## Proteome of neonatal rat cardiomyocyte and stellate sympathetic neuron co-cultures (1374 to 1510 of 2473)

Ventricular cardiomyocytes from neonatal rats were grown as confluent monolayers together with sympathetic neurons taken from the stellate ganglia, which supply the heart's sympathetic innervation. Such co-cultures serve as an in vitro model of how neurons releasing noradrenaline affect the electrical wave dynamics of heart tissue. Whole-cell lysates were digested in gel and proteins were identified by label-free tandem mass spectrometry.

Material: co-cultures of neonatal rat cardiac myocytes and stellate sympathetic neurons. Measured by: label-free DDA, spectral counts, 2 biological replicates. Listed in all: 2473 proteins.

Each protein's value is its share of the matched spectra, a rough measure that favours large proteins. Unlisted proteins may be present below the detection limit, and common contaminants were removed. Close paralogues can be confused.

{"Rank": 1374, "Gene": "Psap", "Protein": "Prosaposin", "Amount (ppm)": 160, "Found in": "2/2"}
{"Rank": 1375, "Gene": "Apmap", "Protein": "Adipocyte plasma membrane-associated protein", "Amount (ppm)": 160, "Found in": "2/2"}
{"Rank": 1376, "Gene": "Tubb6", "Protein": "Tubulin beta chain", "Amount (ppm)": 160, "Found in": "2/2"}
{"Rank": 1377, "Gene": "Cyb5b", "Protein": "Cytochrome b5 type B", "Amount (ppm)": 160, "Found in": "2/2"}
{"Rank": 1378, "Gene": "Glo1", "Protein": "Lactoylglutathione lyase", "Amount (ppm)": 160, "Found in": "2/2"}
{"Rank": 1379, "Gene": "Serpinb9", "Protein": "Serpin family B member 9", "Amount (ppm)": 160, "Found in": "2/2"}
{"Rank": 1380, "Gene": "Minpp1", "Protein": "Multiple inositol polyphosphate phosphatase 1", "Amount (ppm)": 160, "Found in": "2/2"}
{"Rank": 1381, "Gene": "Hdgf", "Protein": "Hepatoma-derived growth factor", "Amount (ppm)": 160, "Found in": "2/2"}
{"Rank": 1382, "Gene": "Pdk1", "Protein": "[Pyruvate dehydrogenase (acetyl-transferring)] kinase isozyme 1, mitochondrial", "Amount (ppm)": 160, "Found in": "2/2"}
{"Rank": 1383, "Gene": "Glod4", "Protein": "Glyoxalase domain-containing protein 4", "Amount (ppm)": 160, "Found in": "2/2"}
{"Rank": 1384, "Gene": "Tomm22", "Protein": "Mitochondrial import receptor subunit TOM22 homolog", "Amount (ppm)": 160, "Found in": "2/2"}
{"Rank": 1385, "Gene": "Ndufa12", "Protein": "NADH dehydrogenase [ubiquinone] 1 alpha subcomplex subunit 12", "Amount (ppm)": 160, "Found in": "2/2"}
{"Rank": 1386, "Gene": "Pdxdc1", "Protein": "Pyridoxal-dependent decarboxylase domain-containing protein 1", "Amount (ppm)": 160, "Found in": "2/2"}
{"Rank": 1387, "Gene": "Pdlim3", "Protein": "PDZ and LIM domain protein 3", "Amount (ppm)": 160, "Found in": "2/2"}
{"Rank": 1388, "Gene": "Mtrex", "Protein": "Exosome RNA helicase MTR4", "Amount (ppm)": 160, "Found in": "2/2"}
{"Rank": 1389, "Gene": "Psmd8", "Protein": "26S proteasome non-ATPase regulatory subunit 8", "Amount (ppm)": 160, "Found in": "2/2"}
{"Rank": 1390, "Gene": "Ube2l3", "Protein": "Ubiquitin-conjugating enzyme E2L 3", "Amount (ppm)": 160, "Found in": "2/2"}
{"Rank": 1391, "Gene": "Vamp3", "Protein": "Vesicle-associated membrane protein 3", "Amount (ppm)": 160, "Found in": "2/2"}
{"Rank": 1392, "Gene": "Cstb", "Protein": "Cystatin-B", "Amount (ppm)": 160, "Found in": "2/2"}
{"Rank": 1393, "Gene": "Epdr1", "Protein": "Mammalian ependymin-related protein 1", "Amount (ppm)": 160, "Found in": "2/2"}
{"Rank": 1394, "Gene": "Gpd2", "Protein": "Glycerol-3-phosphate dehydrogenase, mitochondrial", "Amount (ppm)": 160, "Found in": "2/2"}
{"Rank": 1395, "Gene": "Atad1", "Protein": "Outer mitochondrial transmembrane helix translocase", "Amount (ppm)": 160, "Found in": "2/2"}
{"Rank": 1396, "Gene": "Dcps", "Protein": "m7GpppX diphosphatase", "Amount (ppm)": 160, "Found in": "2/2"}
{"Rank": 1397, "Gene": "Gsto1", "Protein": "Glutathione S-transferase omega-1", "Amount (ppm)": 160, "Found in": "2/2"}
{"Rank": 1398, "Gene": "Lmo7", "Protein": "LMO7a", "Amount (ppm)": 160, "Found in": "2/2"}
{"Rank": 1399, "Gene": "Mpc1", "Protein": "Mitochondrial pyruvate carrier 1", "Amount (ppm)": 160, "Found in": "2/2"}
{"Rank": 1400, "Gene": "Cmas", "Protein": "N-acylneuraminate cytidylyltransferase", "Amount (ppm)": 160, "Found in": "2/2"}
{"Rank": 1401, "Gene": "Naxe", "Protein": "NAD(P)H-hydrate epimerase", "Amount (ppm)": 160, "Found in": "2/2"}
{"Rank": 1402, "Gene": "Ndufa4", "Protein": "Cytochrome c oxidase subunit NDUFA4", "Amount (ppm)": 160, "Found in": "2/2"}
{"Rank": 1403, "Gene": "Ddx19b", "Protein": "RNA helicase", "Amount (ppm)": 160, "Found in": "2/2"}
{"Rank": 1404, "Gene": "Ssr3", "Protein": "Translocon-associated protein subunit gamma", "Amount (ppm)": 160, "Found in": "2/2"}
{"Rank": 1405, "Gene": "Eif4a2", "Protein": "Eukaryotic initiation factor 4A-II", "Amount (ppm)": 160, "Found in": "2/2"}
{"Rank": 1406, "Gene": "Pon2", "Protein": "Serum paraoxonase/arylesterase 2", "Amount (ppm)": 160, "Found in": "2/2"}
{"Rank": 1407, "Gene": "Tmem214", "Protein": "Transmembrane protein 214", "Amount (ppm)": 160, "Found in": "2/2"}
{"Rank": 1408, "Gene": "Cul3", "Protein": "Cullin-3", "Amount (ppm)": 160, "Found in": "2/2"}
{"Rank": 1409, "Gene": "rCG_60999", "Protein": "RCG60999, isoform CRA_a", "Amount (ppm)": 160, "Found in": "2/2"}
{"Rank": 1410, "Gene": "Sgpl1", "Protein": "Sphingosine-1-phosphate lyase 1", "Amount (ppm)": 160, "Found in": "2/2"}
{"Rank": 1411, "Gene": "Apoo", "Protein": "MICOS complex subunit", "Amount (ppm)": 160, "Found in": "2/2"}
{"Rank": 1412, "Gene": "Olr1", "Protein": "Oxidized low-density lipoprotein receptor 1", "Amount (ppm)": 160, "Found in": "2/2"}
{"Rank": 1413, "Gene": "Fkbp4", "Protein": "Peptidyl-prolyl cis-trans isomerase FKBP4", "Amount (ppm)": 160, "Found in": "2/2"}
{"Rank": 1414, "Gene": "Pir", "Protein": "Pirin", "Amount (ppm)": 160, "Found in": "2/2"}
{"Rank": 1415, "Gene": "Blvra", "Protein": "Biliverdin reductase A", "Amount (ppm)": 160, "Found in": "2/2"}
{"Rank": 1416, "Gene": "Tm9sf3", "Protein": "Transmembrane 9 superfamily member", "Amount (ppm)": 160, "Found in": "2/2"}
{"Rank": 1417, "Gene": "Golga3", "Protein": "Golgin A3", "Amount (ppm)": 160, "Found in": "2/2"}
{"Rank": 1418, "Gene": "Impa1", "Protein": "Inositol monophosphatase 1", "Amount (ppm)": 160, "Found in": "2/2"}
{"Rank": 1419, "Gene": "Golgb1", "Protein": "Golgin B1", "Amount (ppm)": 160, "Found in": "2/2"}
{"Rank": 1420, "Gene": "H2az1", "Protein": "Histone H2A.Z", "Amount (ppm)": 160, "Found in": "2/2"}
{"Rank": 1421, "Gene": "Ncstn", "Protein": "Nicastrin", "Amount (ppm)": 160, "Found in": "2/2"}
{"Rank": 1422, "Gene": "Srsf6", "Protein": "Serine/arginine-rich splicing factor 6", "Amount (ppm)": 160, "Found in": "2/2"}
{"Rank": 1423, "Gene": "Cpne3", "Protein": "Copine 3", "Amount (ppm)": 160, "Found in": "2/2"}
{"Rank": 1424, "Gene": "Plin3", "Protein": "Perilipin", "Amount (ppm)": 160, "Found in": "2/2"}
{"Rank": 1425, "Gene": "Mcu", "Protein": "Calcium uniporter protein", "Amount (ppm)": 160, "Found in": "2/2"}
{"Rank": 1426, "Gene": "Bcap29", "Protein": "B-cell receptor-associated protein", "Amount (ppm)": 160, "Found in": "2/2"}
{"Rank": 1427, "Gene": "Slk", "Protein": "STE20-like serine/threonine-protein kinase", "Amount (ppm)": 160, "Found in": "2/2"}
{"Rank": 1428, "Gene": "Itpr1", "Protein": "Inositol 1,4,5-trisphosphate-gated calcium channel ITPR1", "Amount (ppm)": 160, "Found in": "2/2"}
{"Rank": 1429, "Gene": "App", "Protein": "Amyloid-beta precursor protein", "Amount (ppm)": 160, "Found in": "2/2"}
{"Rank": 1430, "Gene": "Cybc1", "Protein": "Cytochrome b-245 chaperone 1", "Amount (ppm)": 160, "Found in": "2/2"}
{"Rank": 1431, "Gene": "Mecp2", "Protein": "Methyl-CpG-binding protein 2", "Amount (ppm)": 160, "Found in": "2/2"}
{"Rank": 1432, "Gene": "Xirp2", "Protein": "Xin actin-binding repeat-containing protein 2", "Amount (ppm)": 160, "Found in": "2/2"}
{"Rank": 1433, "Gene": "Cand2", "Protein": "Cullin-associated NEDD8-dissociated protein 2", "Amount (ppm)": 160, "Found in": "2/2"}
{"Rank": 1434, "Gene": "Rab8a", "Protein": "Ras-related protein Rab-8A", "Amount (ppm)": 160, "Found in": "2/2"}
{"Rank": 1435, "Gene": "Fblim1", "Protein": "Filamin binding LIM protein 1", "Amount (ppm)": 160, "Found in": "2/2"}
{"Rank": 1436, "Gene": "Sgcd", "Protein": "Sarcoglycan, delta", "Amount (ppm)": 150, "Found in": "2/2"}
{"Rank": 1437, "Gene": "Pc", "Protein": "Pyruvate carboxylase, mitochondrial", "Amount (ppm)": 150, "Found in": "2/2"}
{"Rank": 1438, "Gene": "Oplah", "Protein": "5-oxoprolinase", "Amount (ppm)": 150, "Found in": "2/2"}
{"Rank": 1439, "Gene": "Ankfy1", "Protein": "Ankyrin repeat and FYVE domain containing 1", "Amount (ppm)": 150, "Found in": "2/2"}
{"Rank": 1440, "Gene": "Cygb", "Protein": "Cytoglobin", "Amount (ppm)": 150, "Found in": "2/2"}
{"Rank": 1441, "Gene": "Sgcg", "Protein": "Gamma-sarcoglycan", "Amount (ppm)": 150, "Found in": "2/2"}
{"Rank": 1442, "Gene": "Ctbs", "Protein": "Di-N-acetylchitobiase", "Amount (ppm)": 150, "Found in": "2/2"}
{"Rank": 1443, "Gene": "Sgsh", "Protein": "N-sulfoglucosamine sulfohydrolase", "Amount (ppm)": 150, "Found in": "1/2"}
{"Rank": 1444, "Gene": "Smpdl3a", "Protein": "Cyclic GMP-AMP phosphodiesterase SMPDL3A", "Amount (ppm)": 150, "Found in": "1/2"}
{"Rank": 1445, "Gene": "Tcirg1", "Protein": "V-type proton ATPase subunit a", "Amount (ppm)": 150, "Found in": "1/2"}
{"Rank": 1446, "Gene": "Bcat1", "Protein": "Branched-chain-amino-acid aminotransferase, cytosolic", "Amount (ppm)": 150, "Found in": "1/2"}
{"Rank": 1447, "Gene": "Cbx3", "Protein": "Chromobox 3", "Amount (ppm)": 150, "Found in": "1/2"}
{"Rank": 1448, "Gene": "Fam98b", "Protein": "Family with sequence similarity 98, member B", "Amount (ppm)": 150, "Found in": "1/2"}
{"Rank": 1449, "Gene": "Magohb", "Protein": "RCG29738, isoform CRA_b", "Amount (ppm)": 150, "Found in": "1/2"}
{"Rank": 1450, "Gene": "Ptma", "Protein": "Prothymosin alpha", "Amount (ppm)": 150, "Found in": "1/2"}
{"Rank": 1451, "Gene": "Cyp51a1", "Protein": "Lanosterol 14-alpha demethylase", "Amount (ppm)": 150, "Found in": "2/2"}
{"Rank": 1452, "Gene": "Eif3k", "Protein": "Eukaryotic translation initiation factor 3 subunit K", "Amount (ppm)": 150, "Found in": "2/2"}
{"Rank": 1453, "Gene": "Kpna2", "Protein": "Importin subunit alpha", "Amount (ppm)": 150, "Found in": "2/2"}
{"Rank": 1454, "Gene": "Pycr1", "Protein": "Pyrroline-5-carboxylate reductase", "Amount (ppm)": 150, "Found in": "2/2"}
{"Rank": 1455, "Gene": "Cpox", "Protein": "Oxygen-dependent coproporphyrinogen-III oxidase, mitochondrial", "Amount (ppm)": 150, "Found in": "2/2"}
{"Rank": 1456, "Gene": "Gorasp2", "Protein": "Golgi reassembly-stacking protein 2", "Amount (ppm)": 150, "Found in": "2/2"}
{"Rank": 1457, "Gene": "Csnk2b", "Protein": "Casein kinase II subunit beta", "Amount (ppm)": 150, "Found in": "2/2"}
{"Rank": 1458, "Gene": "Elob", "Protein": "Elongin-B", "Amount (ppm)": 150, "Found in": "2/2"}
{"Rank": 1459, "Gene": "Rsl1d1", "Protein": "Ribosomal L1 domain-containing protein 1", "Amount (ppm)": 150, "Found in": "2/2"}
{"Rank": 1460, "Gene": "Psme3", "Protein": "Proteasome activator complex subunit 3", "Amount (ppm)": 150, "Found in": "2/2"}
{"Rank": 1461, "Gene": "Aimp2", "Protein": "Aminoacyl tRNA synthase complex-interacting multifunctional protein 2", "Amount (ppm)": 150, "Found in": "2/2"}
{"Rank": 1462, "Gene": "Pgam5", "Protein": "Serine/threonine-protein phosphatase PGAM5, mitochondrial", "Amount (ppm)": 150, "Found in": "2/2"}
{"Rank": 1463, "Gene": "Myef2", "Protein": "Myelin expression factor 2", "Amount (ppm)": 150, "Found in": "2/2"}
{"Rank": 1464, "Gene": "Cisd2", "Protein": "CDGSH iron-sulfur domain-containing protein 2", "Amount (ppm)": 140, "Found in": "2/2"}
{"Rank": 1465, "Gene": "Rcc1", "Protein": "Regulator of chromosome condensation 1", "Amount (ppm)": 140, "Found in": "2/2"}
{"Rank": 1466, "Gene": "Vapb", "Protein": "Vesicle-associated membrane protein-associated protein B", "Amount (ppm)": 140, "Found in": "2/2"}
{"Rank": 1467, "Gene": "Srsf3", "Protein": "Serine/arginine-rich splicing factor 3", "Amount (ppm)": 140, "Found in": "2/2"}
{"Rank": 1468, "Gene": "M6pr", "Protein": "Cation-dependent mannose-6-phosphate receptor", "Amount (ppm)": 140, "Found in": "2/2"}
{"Rank": 1469, "Gene": "Cops6", "Protein": "COP9 signalosome complex subunit 6", "Amount (ppm)": 140, "Found in": "2/2"}
{"Rank": 1470, "Gene": "Enah", "Protein": "ENAH, actin regulator", "Amount (ppm)": 140, "Found in": "2/2"}
{"Rank": 1471, "Gene": "Rps21", "Protein": "Small ribosomal subunit protein eS21", "Amount (ppm)": 140, "Found in": "2/2"}
{"Rank": 1472, "Gene": "S100a10", "Protein": "Protein S100-A10", "Amount (ppm)": 140, "Found in": "2/2"}
{"Rank": 1473, "Gene": "Snrpd3", "Protein": "Small nuclear ribonucleoprotein Sm D3", "Amount (ppm)": 140, "Found in": "2/2"}
{"Rank": 1474, "Gene": "Acaa1a", "Protein": "3-ketoacyl-CoA thiolase A, peroxisomal", "Amount (ppm)": 140, "Found in": "2/2"}
{"Rank": 1475, "Gene": "Ptges3", "Protein": "Prostaglandin E synthase 3", "Amount (ppm)": 140, "Found in": "2/2"}
{"Rank": 1476, "Gene": "Prpsap2", "Protein": "Phosphoribosyl pyrophosphate synthase-associated protein 2", "Amount (ppm)": 140, "Found in": "2/2"}
{"Rank": 1477, "Gene": "Atp6v1e1", "Protein": "V-type proton ATPase subunit E 1", "Amount (ppm)": 140, "Found in": "2/2"}
{"Rank": 1478, "Gene": "Gspt1", "Protein": "G1 to S phase transition 1", "Amount (ppm)": 140, "Found in": "2/2"}
{"Rank": 1479, "Gene": "Gmppb", "Protein": "Mannose-1-phosphate guanylyltransferase catalytic subunit beta", "Amount (ppm)": 140, "Found in": "2/2"}
{"Rank": 1480, "Gene": "Glipr2", "Protein": "Golgi-associated plant pathogenesis-related protein 1", "Amount (ppm)": 140, "Found in": "2/2"}
{"Rank": 1481, "Gene": "H1-1", "Protein": "Histone H1.1", "Amount (ppm)": 140, "Found in": "2/2"}
{"Rank": 1482, "Gene": "Ndufs4", "Protein": "NADH dehydrogenase [ubiquinone] iron-sulfur protein 4, mitochondrial", "Amount (ppm)": 140, "Found in": "2/2"}
{"Rank": 1483, "Gene": "Nup98", "Protein": "Nuclear pore complex protein Nup98-Nup96", "Amount (ppm)": 140, "Found in": "2/2"}
{"Rank": 1484, "Gene": "Ndufs7", "Protein": "NADH dehydrogenase [ubiquinone] iron-sulfur protein 7, mitochondrial", "Amount (ppm)": 140, "Found in": "2/2"}
{"Rank": 1485, "Gene": "Gss", "Protein": "Glutathione synthetase", "Amount (ppm)": 140, "Found in": "2/2"}
{"Rank": 1486, "Gene": "Tmx2", "Protein": "Thioredoxin-related transmembrane protein 2", "Amount (ppm)": 140, "Found in": "2/2"}
{"Rank": 1487, "Gene": "Smc3", "Protein": "Structural maintenance of chromosomes protein 3", "Amount (ppm)": 140, "Found in": "2/2"}
{"Rank": 1488, "Gene": "Rpl22", "Protein": "Large ribosomal subunit protein eL22", "Amount (ppm)": 140, "Found in": "2/2"}
{"Rank": 1489, "Gene": "Ist1", "Protein": "IST1 homolog", "Amount (ppm)": 140, "Found in": "2/2"}
{"Rank": 1490, "Gene": "Dcakd", "Protein": "Dephospho-CoA kinase domain-containing protein", "Amount (ppm)": 140, "Found in": "2/2"}
{"Rank": 1491, "Gene": "Abhd16a", "Protein": "Phosphatidylserine lipase ABHD16A", "Amount (ppm)": 140, "Found in": "2/2"}
{"Rank": 1492, "Gene": "Gng12", "Protein": "Guanine nucleotide-binding protein subunit gamma", "Amount (ppm)": 140, "Found in": "2/2"}
{"Rank": 1493, "Gene": "Nampt", "Protein": "Nicotinamide phosphoribosyltransferase", "Amount (ppm)": 140, "Found in": "2/2"}
{"Rank": 1494, "Gene": "Adrm1", "Protein": "Proteasomal ubiquitin receptor ADRM1", "Amount (ppm)": 140, "Found in": "2/2"}
{"Rank": 1495, "Gene": "Ak4", "Protein": "Adenylate kinase 4, mitochondrial", "Amount (ppm)": 140, "Found in": "2/2"}
{"Rank": 1496, "Gene": "Ndufb6", "Protein": "NADH dehydrogenase [ubiquinone] 1 beta subcomplex subunit 6", "Amount (ppm)": 140, "Found in": "2/2"}
{"Rank": 1497, "Gene": "Mif", "Protein": "Macrophage migration inhibitory factor", "Amount (ppm)": 140, "Found in": "2/2"}
{"Rank": 1498, "Gene": "Eng", "Protein": "Endoglin", "Amount (ppm)": 140, "Found in": "2/2"}
{"Rank": 1499, "Gene": "Lrpap1", "Protein": "Alpha-2-macroglobulin receptor-associated protein", "Amount (ppm)": 140, "Found in": "2/2"}
{"Rank": 1500, "Gene": "Popdc2", "Protein": "Popeye domain containing 2", "Amount (ppm)": 140, "Found in": "2/2"}
{"Rank": 1501, "Gene": "Ctbp1", "Protein": "C-terminal-binding protein 1", "Amount (ppm)": 140, "Found in": "2/2"}
{"Rank": 1502, "Gene": "Ptcd3", "Protein": "Small ribosomal subunit protein mS39", "Amount (ppm)": 140, "Found in": "2/2"}
{"Rank": 1503, "Gene": "Eif1ax", "Protein": "Eukaryotic translation initiation factor 4C", "Amount (ppm)": 140, "Found in": "2/2"}
{"Rank": 1504, "Gene": "Parvb", "Protein": "Parvin, beta", "Amount (ppm)": 140, "Found in": "2/2"}
{"Rank": 1505, "Gene": "Rbm25", "Protein": "RNA-binding protein 25", "Amount (ppm)": 140, "Found in": "2/2"}
{"Rank": 1506, "Gene": "Crat", "Protein": "Carnitine O-acetyltransferase", "Amount (ppm)": 140, "Found in": "2/2"}
{"Rank": 1507, "Gene": "Tmx1", "Protein": "Thioredoxin-related transmembrane protein 1", "Amount (ppm)": 140, "Found in": "2/2"}
{"Rank": 1508, "Gene": "Ranbp1", "Protein": "RAN binding protein 1", "Amount (ppm)": 140, "Found in": "2/2"}
{"Rank": 1509, "Gene": "Mt-co1", "Protein": "Cytochrome c oxidase subunit 1", "Amount (ppm)": 140, "Found in": "2/2"}
{"Rank": 1510, "Gene": "Mt-nd1", "Protein": "NADH-ubiquinone oxidoreductase chain 1", "Amount (ppm)": 140, "Found in": "2/2"}